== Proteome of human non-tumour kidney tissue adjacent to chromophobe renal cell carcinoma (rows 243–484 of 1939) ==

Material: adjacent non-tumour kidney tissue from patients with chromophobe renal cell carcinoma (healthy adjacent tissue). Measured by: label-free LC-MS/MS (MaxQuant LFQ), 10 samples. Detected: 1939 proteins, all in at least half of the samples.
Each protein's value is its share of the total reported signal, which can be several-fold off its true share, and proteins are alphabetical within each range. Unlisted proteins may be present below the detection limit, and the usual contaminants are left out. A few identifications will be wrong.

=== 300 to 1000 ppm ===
• ABHD14B [Q96IU4]
• ACOT1/ACOT2 [Q86TX2]
• ACSM2A [Q08AH3]
• ACTN1 [P12814]
• ACTR3 [P61158]
• ADH1B/ADH1A [P00325]
• ADH5 [P11766]
• AHSG [P02765]
• AKR1C3 [P42330]
• AKR7A2 [O43488]
• AKR7A3 [O95154]
• AMBP [P02760]
• ANXA1 [P04083]
• APOA2 [P02652]
• APOA4 [P06727]
• APOH [P02749]
• ARHGDIA [P52565]
• ASAH1 [Q13510]
• ATP5F1D [P30049]
• ATP5ME [P56385]
• ATP5PB [P24539]
• ATP5PO [P48047]
• ATP6V1B1 [P15313]
• ATP6V1B2 [P21281]
• ATP6V1E1 [P36543]
• AZGP1 [P25311]
• BBOX1 [O75936]
• BDH2 [Q9BUT1]
• BPHL [Q86WA6]
• C1QBP [Q07021]
• C4B [P0C0L5]
• CALD1 [Q05682]
• CALM2 [E7EMB3]
• CHDH [Q8NE62]
• CISD1 [Q9NZ45]
• CLIC1 [O00299]
• CLU [P10909]
• COL14A1 [Q05707]
• COL4A2 [P08572]
• COL6A1 [P12109]
• COTL1 [Q14019]
• COX7A2 [P14406]
• CP [E9PFZ2]
• CPT2 [P23786]
• CSRP1 [P21291]
• CSTB [P04080]
• CTNNA1 [P35221]
• CTSC [P53634]
• CYC1 [P08574]
• DAB2 [P98082]
• DBI [P07108]
• DBT [P11182]
• DCN [P07585]
• DDC [P20711]
• DDT/DDTL [P30046]
• DHRS4/DHRS4L2 [Q9BTZ2]
• DLAT [P10515]
• DLD [P09622]
• DPP4 [P27487]
• DPYSL2 [Q16555]
• DYNC1H1 [Q14204]
• ECI1 [P42126]
• ECI2 [O75521]
• EEF2 [P13639]
• ENPEP [Q07075]
• EPHX2 [P34913]
• ESD [P10768]
• FAH [P16930]
• FAHD1 [Q6P587]
• FN1 [P02751]
• GALM [Q96C23]
• GC [P02774]
• GGH [Q92820]
• GGT1/GGT3P [P19440]
• GSR [P00390]
• GSTK1 [Q9Y2Q3]
• GSTM3 [P21266]
• GSTO1 [P78417]
• H3-7 [Q5TEC6]
• H4C1 [P62805]
• HINT2 [Q9BX68]
• HMGCL [P35914]
• HNRNPA1/HNRNPA1L2 [P09651]
• HNRNPA3 [P51991]
• HNRNPL [P14866]
• HNRNPU [Q00839]
• HOGA1 [Q86XE5]
• HPD [P32754]
• HSDL2 [Q6YN16]
• HSP90AB1 [P08238]
• IGHM [P01871]
• IQGAP1 [P46940]
• IVD [P26440]
• KNG1 [P01042]
• KRT19 [P08727]
• LGALS1 [P09382]
• LONP1 [P36776]
• LPP [Q93052]
• MAOA [P21397]
• MCCC2 [Q9HCC0]
• MTHFD1 [F5H2F4]
• MVP [Q14764]
• MYH10 [P35580]
• MYL12A/MYL12B [P19105]
• NCL [P19338]
• NDRG1 [Q92597]
• NDUFA4 [O00483]
• NDUFS3 [O75489]
• NME2/NME2P1 [P22392]
• NPC2 [P61916]
• NPM1 [P06748]
• NQO2 [P16083]
• PCBP1 [Q15365]
• PDHA1 [P08559]
• PEPD [P12955]
• PGM1 [P36871]
• PLEC [Q15149]
• PLS3 [P13797]
• PNP [P00491]
• PPA1 [Q15181]
• PPA2 [Q9H2U2]
• PRELP [P51888]
• PSAP [P07602]
• PSAT1 [Q9Y617]
• PSME1 [Q06323]
• PSME2 [Q9UL46]
• QDPR [P09417]
• RAB11B [Q15907]
• RNH1 [P13489]
• SDHB [P21912]
• SERPINA3 [P01011]
• SERPINC1 [P01008]
• SHMT2 [P34897]
• SLC25A4 [P12235]
• SLC3A2 [P08195]
• SLC4A4 [Q9Y6R1]
• SORD [Q00796]
• ST13/ST13P4/ST13P5 [P50502]
• SUCLA2 [Q9P2R7]
• TAGLN2 [P37802]
• TALDO1 [P37837]
• TINAG [Q9UJW2]
• TKT [P29401]
• TPM1 [Q6ZN40]
• TPM2 [P07951]
• TST [Q16762]
• TUBA4A [P68366]
• TUBB [P07437]
• TUBB2B [Q9BVA1]
• UGT1A9/UGT1A8/UGT1A10 [O60656]
• UMOD [P07911]
• UQCRFS1/UQCRFS1P1 [P47985]
• VAT1 [Q99536]
• VIL1 [P09327]
• VTN [P04004]
• WDR1 [O75083]
• YWHAB [P31946]
• YWHAQ [P27348]

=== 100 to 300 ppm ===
• ACADS [P16219]
• ACOT13 [Q9NPJ3]
• ADIRF [Q15847]
• AGXT2 [Q9BYV1]
• AK3 [Q9UIJ7]
• AOC1 [P19801]
• APOD [P05090]
• APOE [P02649]
• ATP5MK [Q96IX5]
• ATP5PF [P18859]
• CAP1 [Q01518]
• CAPG [P40121]
• CCT2 [P78371]
• CCT5 [P48643]
• CNN3 [Q15417]
• COL12A1 [Q99715]
• COL6A2 [P12110]
• CYCS [P99999]
• EEF1D [P29692]
• EEF1G [P26641]
• EIF5A/EIF5AL1/EIF5A2 [P63241]
• EPB41L3 [Q9Y2J2]
• ETFDH [Q16134]
• FBN1 [P35555]
• FECH [P22830]
• FIS1 [Q9Y3D6]
• FMO1 [Q01740]
• GANAB [Q14697]
• GDA [Q9Y2T3]
• GGACT [Q9BVM4]
• GK/GK3 [P32189]
• GLOD4 [Q9HC38]
• HAGH [Q16775]
• HGD [Q93099]
• HMGB1/HMGB1P1 [P09429]
• HNRNPD [Q14103]
• HSD11B2 [P80365]
• IARS2 [Q9NSE4]
• IQGAP2 [Q13576]
• LGALS3 [P17931]
• LTA4H [P09960]
• LYZ [P61626]
• MACROD1 [Q9BQ69]
• MAP4 [P27816]
• MCCC1 [Q96RQ3]
• MGAM [O43451]
• MMUT [P22033]
• MPST [P25325]
• MSRA [Q9UJ68]
• MTARC2 [Q969Z3]
• MYH11 [P35749]
• NDUFA9 [Q16795]
• NDUFS2 [O75306]
• NDUFV1 [P49821]
• NDUFV2 [P19404]
• NIPSNAP1 [Q9BPW8]
• OGDHL [Q9ULD0]
• PAH [P00439]
• PDCD6IP [Q8WUM4]
• PDIA4 [P13667]
• PDIA6 [Q15084]
• PDZK1IP1 [Q13113]
• PGRMC1 [O00264]
• PHB2 [Q99623]
• PHGDH [O43175]
• PKLR [P30613]
• PPP2R1A [P30153]
• PRKCSH [P14314]
• PSMA5 [P28066]
• PTGR1 [Q14914]
• RAB1B [Q9H0U4]
• RAP1B/RAP1BL [P61224]
• RPLP1 [P05386]
• RPLP2 [P05387]
• SCP2 [P22307]
• SFXN1 [Q9H9B4]
• SLC25A13 [Q9UJS0]
• SLC27A2 [O14975]
• SUOX [P51687]
• TGFBI [Q15582]
• TNC [P24821]
• TNS1 [Q9HBL0]
• TPM3 [A0A087WWU8]
• UQCRB [P14927]